# Sus scrofa ELP1, Elongator complex protein 1

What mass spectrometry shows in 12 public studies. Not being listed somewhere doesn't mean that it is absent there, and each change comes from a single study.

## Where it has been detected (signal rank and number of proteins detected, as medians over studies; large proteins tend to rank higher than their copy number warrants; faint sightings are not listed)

liver; rank 420 of 5600 (1 study)
pituitary gland; rank 1100 of 6400 (1 study)
pancreas; rank 1500 of 6500 (2 studies, 860 to 2200)
pancreatic ductal organoids; rank 2600 of 8300 (1 study)
cerebral cortex; rank 2000 of 4600 (1 study)
jejunum; rank 1700 of 3500 (1 study)
kidney; rank 1800 of 3300 (1 study)
caudate nucleus; rank 2300 of 5100 (1 study)
longissimus dorsi muscle; rank 2400 of 5100 (1 study)
stomach pylorus; rank 1900 of 3000 (1 study)
skeletal muscle; rank 2000 of 3000 (1 study)
anterior pituitary cells; rank 3000 of 6400 (1 study)
duodenum; rank 2200 of 3500 (1 study)
lung; rank 4100 of 6100 (1 study)